NXN (Nucleoredoxin), Bos taurus [A6QLU8]

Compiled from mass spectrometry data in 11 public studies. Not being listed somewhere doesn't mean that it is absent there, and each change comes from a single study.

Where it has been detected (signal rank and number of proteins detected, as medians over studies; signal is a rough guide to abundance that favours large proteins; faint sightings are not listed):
• submandibular gland; no. 970 of 3100 (1 study)
• sperm; no. 840 of 1700 (3 studies, 600 to 910)
• myoblasts; no. 1400 of 4800 (1 study)
• endometrial epithelial cells; no. 910 of 1700 (1 study)
• MDBK cells; no. 1700 of 3100 (1 study)
• MDBK cells (Bos taurus with Caprine alphaherpesvirus 1); no. 1800 of 3100 (1 study)
• granulosa cells; no. 2100 of 4100 (1 study)
• arcuate nucleus; no. 2700 of 4300 (1 study)
• kidney; no. 3100 of 5200 (1 study)

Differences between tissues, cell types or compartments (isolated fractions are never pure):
• outer cortex region 1 vs outer cortex region 2, in soluble fraction of lens cortex fiber cells from bovine lenses: 1.5-fold higher (n=4)